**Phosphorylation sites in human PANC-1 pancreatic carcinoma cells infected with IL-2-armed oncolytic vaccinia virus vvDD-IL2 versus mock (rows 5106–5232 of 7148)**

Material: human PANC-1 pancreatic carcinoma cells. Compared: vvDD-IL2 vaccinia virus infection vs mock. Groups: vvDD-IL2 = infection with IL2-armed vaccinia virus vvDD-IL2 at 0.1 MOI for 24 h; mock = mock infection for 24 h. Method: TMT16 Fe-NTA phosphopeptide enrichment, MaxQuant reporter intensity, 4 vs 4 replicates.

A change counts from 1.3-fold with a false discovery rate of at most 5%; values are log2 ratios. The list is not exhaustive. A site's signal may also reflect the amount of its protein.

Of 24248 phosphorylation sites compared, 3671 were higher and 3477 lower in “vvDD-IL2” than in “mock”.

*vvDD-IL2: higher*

| gene | site | accession | protein name | organism | log2 ratio | replicates agreeing | q |
| --- | --- | --- | --- | --- | --- | --- | --- |
| NCOA5 | S75 | Q9HCD5 | Nuclear receptor coactivator 5 | Homo sapiens | +0.6 | 4/4 | 0.01 |
| JCAD | S915 | Q9P266 | Junctional cadherin 5-associated protein | Homo sapiens | +0.6 | 4/4 | 0.004 |
| ZNF687 | S495 | Q8N1G0 | Zinc finger protein 687 | Homo sapiens | +0.6 | 4/4 | 0.02 |
| SQSTM1 | S291 | Q13501 | Sequestosome-1 | Homo sapiens | +0.6 | 4/4 | 0.0003 |
| ACTN4 | S909 | O43707 | Alpha-actinin-4 | Homo sapiens | +0.6 | 4/4 | 0.003 |
| PA2G4 | T377 | Q9UQ80 | Proliferation-associated protein 2G4 | Homo sapiens | +0.6 | 4/4 | 0.008 |
| DIDO1 | S1371 | Q9BTC0 | Death-inducer obliterator 1 | Homo sapiens | +0.6 | 4/4 | 0.002 |
| TMSB10 | S12 | P63313 | Thymosin beta-10 | Homo sapiens | +0.6 | 4/4 | 0.003 |
| TBL2 | S420 | Q9Y4P3 | Transducin beta-like protein 2 | Homo sapiens | +0.6 | 4/4 | 0.006 |
| EGFR | S1071 | P00533 | Epidermal growth factor receptor | Homo sapiens | +0.6 | 4/4 | 0.003 |
| BCLAF1 | S315 | Q9NYF8 | Bcl-2-associated transcription factor 1 | Homo sapiens | +0.6 | 4/4 | 0.004 |
| WASH3P | S215 | C4AMC7 | Putative WAS protein family homolog 3 | Homo sapiens | +0.6 | 4/4 | 0.03 |
| BIRC6 | S758 | Q9NR09 | Dual E2 ubiquitin-conjugating enzyme/E3 ubiquitin-protein ligase BIRC6 | Homo sapiens | +0.6 | 4/4 | 0.01 |
| PRP4K | S341 | Q13523 | Serine/threonine-protein kinase PRP4 homolog | Homo sapiens | +0.6 | 4/4 | 0.04 |
| GPATCH8 | S1109 | Q9UKJ3 | G patch domain-containing protein 8 | Homo sapiens | +0.6 | 4/4 | 0.002 |
| SCAF11 | T466 | Q99590 | Protein SCAF11 | Homo sapiens | +0.6 | 4/4 | 0.006 |
| TCEAL3 | S125 | Q969E4 | Transcription elongation factor A protein-like 3 | Homo sapiens | +0.6 | 4/4 | 0.001 |
| UBR5 | S636 | O95071 | E3 ubiquitin-protein ligase UBR5 | Homo sapiens | +0.6 | 4/4 | 0.003 |
| VSIR | S235 | Q9H7M9 | V-type immunoglobulin domain-containing suppressor of T-cell activation | Homo sapiens | +0.6 | 4/4 | 0.009 |
| UBR5 | S1740 | O95071 | E3 ubiquitin-protein ligase UBR5 | Homo sapiens | +0.6 | 4/4 | 0.002 |
| AHNAK | T1885 | Q09666 | Neuroblast differentiation-associated protein AHNAK | Homo sapiens | +0.6 | 4/4 | 0.0009 |
| SLC12A7 | S96 | Q9Y666 | Solute carrier family 12 member 7 | Homo sapiens | +0.6 | 4/4 | 0.003 |
| SFSWAP | S838 | Q12872 | Splicing factor, suppressor of white-apricot homolog | Homo sapiens | +0.6 | 4/4 | 0.02 |
| NUP50 | S221 | Q9UKX7 | Nuclear pore complex protein Nup50 | Homo sapiens | +0.6 | 4/4 | 0.003 |
| WFS1 | T68 | O76024 | Wolframin | Homo sapiens | +0.6 | 4/4 | 0.02 |
| POLR1D | S17 | P0DPB6 | DNA-directed RNA polymerases I and III subunit RPAC2 | Homo sapiens | +0.6 | 4/4 | 0.04 |
| AHNAK2 | S1418 | Q8IVF2 | Protein AHNAK2 | Homo sapiens | +0.6 | 4/4 | 0.01 |
| ITCH | S217 | Q96J02 | E3 ubiquitin-protein ligase Itchy homolog | Homo sapiens | +0.6 | 4/4 | 0.005 |
| RIF1 | S1876 | Q5UIP0 | Telomere-associated protein RIF1 | Homo sapiens | +0.6 | 4/4 | 0.0007 |
| LMNA | S616 | P02545 | Prelamin-A/C | Homo sapiens | +0.6 | 4/4 | 0.0008 |
| PDS5B | S1259 | Q9NTI5 | Sister chromatid cohesion protein PDS5 homolog B | Homo sapiens | +0.6 | 4/4 | 0.0001 |
| SPRY1 | S40 | O43609 | Protein sprouty homolog 1 | Homo sapiens | +0.6 | 4/4 | 0.05 |
| ATRX | S594 | P46100 | Transcriptional regulator ATRX | Homo sapiens | +0.6 | 4/4 | 0.001 |
| CALD1 | S518 | Q05682 | Caldesmon | Homo sapiens | +0.6 | 4/4 | 0.009 |
| USP42 | S1172 | Q9H9J4 | Ubiquitin carboxyl-terminal hydrolase 42 | Homo sapiens | +0.6 | 4/4 | 0.01 |
| KRT8 | S451 | P05787 | Keratin, type II cytoskeletal 8 | Homo sapiens | +0.6 | 4/4 | 0.002 |
| DST | S2229 | Q03001 | Dystonin | Homo sapiens | +0.6 | 4/4 | 0.03 |
| SLC23A2 | S639 | Q9UGH3 | Solute carrier family 23 member 2 | Homo sapiens | +0.6 | 4/4 | 0.002 |
| ATF2 | S112 | P15336 | Cyclic AMP-dependent transcription factor ATF-2 | Homo sapiens | +0.6 | 4/4 | 0.005 |
| PRP4K | S379 | Q13523 | Serine/threonine-protein kinase PRP4 homolog | Homo sapiens | +0.6 | 4/4 | 0.03 |
| MATR3 | S596 | P43243 | Matrin-3 | Homo sapiens | +0.6 | 4/4 | 0.001 |
| RSRC2 | S104 | Q7L4I2 | Arginine/serine-rich coiled-coil protein 2 | Homo sapiens | +0.6 | 4/4 | 0.001 |
| STIM2 | S697 | Q9P246 | Stromal interaction molecule 2 | Homo sapiens | +0.6 | 4/4 | 0.01 |
| NHSL3 | S338 | Q9P206 | NHS-like protein 3 | Homo sapiens | +0.6 | 4/4 | 0.0009 |
| RAB11FIP2 | S388 | Q7L804 | Rab11 family-interacting protein 2 | Homo sapiens | +0.6 | 4/4 | 0.03 |
| AKAP12 | S286 | Q02952 | A-kinase anchor protein 12 | Homo sapiens | +0.6 | 4/4 | 0.02 |
| ADAR | T601 | P55265 | Double-stranded RNA-specific adenosine deaminase | Homo sapiens | +0.6 | 4/4 | 0.01 |
| EPS15 | S796 | P42566 | Epidermal growth factor receptor substrate 15 | Homo sapiens | +0.6 | 4/4 | 0.02 |
| PHLDB1 | S430 | Q86UU1 | Pleckstrin homology-like domain family B member 1 | Homo sapiens | +0.6 | 4/4 | 0.008 |
| OPG066 | S237 | P21603 | DNA-directed RNA polymerase 30 kDa polypeptide | Vaccinia virus | +0.6 | 4/4 | 0.0003 |
| CDC26 | S82 | Q8NHZ8 | Anaphase-promoting complex subunit CDC26 | Homo sapiens | +0.6 | 4/4 | 0.01 |
| PA2G4 | T386 | Q9UQ80 | Proliferation-associated protein 2G4 | Homo sapiens | +0.6 | 4/4 | 0.0003 |
| CNN2 | S15 | Q99439 | Calponin | Homo sapiens | +0.6 | 4/4 | 0.003 |
| ATP1A1 | S653 | P05023 | Sodium/potassium-transporting ATPase subunit alpha-1 | Homo sapiens | +0.6 | 4/4 | 0.01 |
| ADGRL2 | S1275 | O95490 | Latrophilin-2 | Homo sapiens | +0.6 | 4/4 | 0.01 |
| MYPN | S1047 | Q86TC9 | Myopalladin | Homo sapiens | +0.6 | 4/4 | 0.008 |
| TFG | S153 | Q92734 | Protein TFG | Homo sapiens | +0.6 | 4/4 | 0.004 |
| FARP2 | S344 | O94887 | FERM, ARHGEF and pleckstrin domain-containing protein 2 | Homo sapiens | +0.6 | 4/4 | 0.002 |
| GORASP2 | T222 | Q9H8Y8 | Golgi reassembly-stacking protein 2 | Homo sapiens | +0.6 | 4/4 | 0.04 |
| AHNAK | T4564 | Q09666 | Neuroblast differentiation-associated protein AHNAK | Homo sapiens | +0.6 | 4/4 | 0.0007 |
| MSN | T509 | P26038 | Moesin | Homo sapiens | +0.6 | 4/4 | 0.02 |
| SYNPO | T461 | Q8N3V7 | Synaptopodin | Homo sapiens | +0.6 | 4/4 | 0.02 |
| EPHA2 | Y594 | P29317 | Ephrin type-A receptor 2 | Homo sapiens | +0.6 | 4/4 | 0.0002 |

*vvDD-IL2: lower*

| gene | residue | accession | description | log2 ratio | replicates agreeing | q |
| --- | --- | --- | --- | --- | --- | --- |
| TANC2 | S1977 | Q9HCD6 | Protein TANC2 | -0.5 | 4/4 | 0.005 |
| LUZP1 | S690 | Q86V48 | Leucine zipper protein 1 | -0.5 | 4/4 | 0.007 |
| LMNB1 | S391 | P20700 | Lamin-B1 | -0.5 | 4/4 | 0.004 |
| MET | S966 | P08581 | Hepatocyte growth factor receptor | -0.5 | 4/4 | 0.02 |
| SF3B1 | S251 | O75533 | Splicing factor 3B subunit 1 | -0.5 | 4/4 | 0.002 |
| NOP14 | S96 | P78316 | Nucleolar protein 14 | -0.5 | 4/4 | 0.003 |
| PRRC2A | S456 | P48634 | Protein PRRC2A | -0.5 | 4/4 | 0.02 |
| GMIP | S256 | Q9P107 | GEM-interacting protein | -0.5 | 4/4 | 0.01 |
| KMT2A | S627 | Q03164 | Histone-lysine N-methyltransferase 2A | -0.5 | 4/4 | 0.004 |
| AHNAK | S4130 | Q09666 | Neuroblast differentiation-associated protein AHNAK | -0.5 | 4/4 | 0.007 |
| SH3PXD2A | S421 | Q5TCZ1 | SH3 and PX domain-containing protein 2A | -0.5 | 4/4 | 0.02 |
| HNRNPD | T127 | Q14103 | Heterogeneous nuclear ribonucleoprotein D0 | -0.5 | 4/4 | 0.04 |
| SORBS1 | S665 | Q9BX66 | Sorbin and SH3 domain-containing protein 1 | -0.5 | 4/4 | 0.004 |
| RACGAP1 | S214 | Q9H0H5 | Rac GTPase-activating protein 1 | -0.5 | 4/4 | 0.003 |
| GTPBP4 | S563 | Q9BZE4 | GTP-binding protein 4 | -0.5 | 4/4 | 0.005 |
| ATRX | S788 | P46100 | Transcriptional regulator ATRX | -0.5 | 4/4 | 0.02 |
| EEF2 | S279 | P13639 | Elongation factor 2 | -0.5 | 4/4 | 0.01 |
| RRM2 | T33 | P31350 | Ribonucleoside-diphosphate reductase subunit M2 | -0.5 | 4/4 | 0.02 |
| SUGT1 | S331 | Q9Y2Z0 | Protein SGT1 homolog | -0.5 | 4/4 | 0.02 |
| ABI2 | S227 | Q9NYB9 | Abl interactor 2 | -0.5 | 4/4 | 0.002 |
| GOLPH3 | S35 | Q9H4A6 | Golgi phosphoprotein 3 | -0.5 | 4/4 | 0.005 |
| SRRM2 | T1453 | Q9UQ35 | Serine/arginine repetitive matrix protein 2 | -0.5 | 4/4 | 0.01 |
| STK39 | S385 | Q9UEW8 | STE20/SPS1-related proline-alanine-rich protein kinase | -0.5 | 4/4 | 0.008 |
| FEN1 | S197 | P39748 | Flap endonuclease 1 | -0.5 | 4/4 | 0.03 |
| APC2 | S1619 | O95996 | Adenomatous polyposis coli protein 2 | -0.5 | 4/4 | 0.03 |
| CLSPN | S225 | Q9HAW4 | Claspin | -0.5 | 4/4 | 0.01 |
| ZDHHC18 | S61 | Q9NUE0 | Palmitoyltransferase ZDHHC18 | -0.5 | 4/4 | 0.003 |
| AHNAK | S5400 | Q09666 | Neuroblast differentiation-associated protein AHNAK | -0.5 | 4/4 | 0.02 |
| BUB1 | S563 | O43683 | Mitotic checkpoint serine/threonine-protein kinase BUB1 | -0.5 | 4/4 | 0.05 |
| AHNAK | S1007 | Q09666 | Neuroblast differentiation-associated protein AHNAK | -0.5 | 4/4 | 0.01 |
| FLNB | S886 | O75369 | Filamin-B | -0.5 | 4/4 | 0.01 |
| RAB34 | T101 | A0A1C7CYW6 | Ras-related protein Rab-34, isoform NARR | -0.5 | 4/4 | 0.0009 |
| PIKFYVE | S475 | Q9Y2I7 | 1-phosphatidylinositol 3-phosphate 5-kinase | -0.5 | 4/4 | 0.003 |
| TERF2 | S365 | Q15554 | Telomeric repeat-binding factor 2 | -0.5 | 4/4 | 0.0005 |
| DDX21 | S567 | Q9NR30 | Nucleolar RNA helicase 2 | -0.5 | 4/4 | 0.04 |
| MKI67 | T1383 | P46013 | Proliferation marker protein Ki-67 | -0.5 | 4/4 | 0.001 |
| KIF23 | S911 | Q02241 | Kinesin-like protein KIF23 | -0.5 | 4/4 | 0.001 |
| NUMA1 | T2000 | Q14980 | Nuclear mitotic apparatus protein 1 | -0.5 | 4/4 | 0.007 |
| EFHD2 | S74 | Q96C19 | EF-hand domain-containing protein D2 | -0.5 | 4/4 | 0.005 |
| CDIP1 | S22 | Q9H305 | Cell death-inducing p53-target protein 1 | -0.5 | 4/4 | 0.02 |
| SNX1 | S188 | Q13596 | Sorting nexin-1 | -0.5 | 4/4 | 0.02 |
| MICAL3 | S1192 | Q7RTP6 | [F-actin]-monooxygenase MICAL3 | -0.5 | 4/4 | 0.02 |
| FAM83G | S760 | A6ND36 | Protein FAM83G | -0.5 | 4/4 | 0.03 |
| WAPL | S226 | Q7Z5K2 | Wings apart-like protein homolog | -0.5 | 4/4 | 0.004 |
| MAP4 | S928 | P27816 | Microtubule-associated protein | -0.5 | 4/4 | 0.002 |
| CHFR | S214 | Q96EP1 | E3 ubiquitin-protein ligase CHFR | -0.5 | 4/4 | 0.0005 |
| SMG6 | S438 | Q86US8 | Telomerase-binding protein EST1A | -0.5 | 4/4 | 0.01 |
| HAT1 | S361 | O14929 | Histone acetyltransferase type B catalytic subunit | -0.5 | 4/4 | 0.006 |
| LIG1 | T195 | P18858 | DNA ligase 1 | -0.5 | 4/4 | 0.004 |
| SP100 | S451 | P23497 | Nuclear autoantigen Sp-100 | -0.5 | 4/4 | 0.01 |
| ZNF217 | S327 | O75362 | Zinc finger protein 217 | -0.5 | 4/4 | 0.0005 |
| CDC25C | S216 | P30307 | M-phase inducer phosphatase 3 | -0.5 | 4/4 | 0.004 |
| WDR55 | S382 | Q9H6Y2 | WD repeat-containing protein 55 | -0.5 | 4/4 | 0.05 |
| ARFGEF2 | S1513 | Q9Y6D5 | Brefeldin A-inhibited guanine nucleotide-exchange protein 2 | -0.5 | 4/4 | 0.007 |
| MDC1 | T1403 | Q14676 | Mediator of DNA damage checkpoint protein 1 | -0.5 | 4/4 | 0.009 |
| BRCA2 | S93 | P51587 | Breast cancer type 2 susceptibility protein | -0.5 | 4/4 | 0.003 |
| MIOS | S766 | Q9NXC5 | GATOR2 complex protein MIOS | -0.5 | 4/4 | 0.01 |
| MAF1 | S75 | Q9H063 | Repressor of RNA polymerase III transcription MAF1 homolog | -0.5 | 4/4 | 0.003 |
| SMG1 | S3588 | Q96Q15 | Serine/threonine-protein kinase SMG1 | -0.5 | 4/4 | 0.04 |
| HNRNPUL2 | S587 | Q1KMD3 | Heterogeneous nuclear ribonucleoprotein U-like protein 2 | -0.5 | 4/4 | 0.03 |
| ALS2 | S466 | Q96Q42 | Alsin | -0.5 | 4/4 | 0.004 |
| ATXN2 | T741 | Q99700 | Ataxin-2 | -0.5 | 4/4 | 0.002 |
| TICRR | S1045 | Q7Z2Z1 | Treslin | -0.5 | 4/4 | 0.02 |
| AEBP2 | S371 | Q6ZN18 | Zinc finger protein AEBP2 | -0.5 | 4/4 | 0.006 |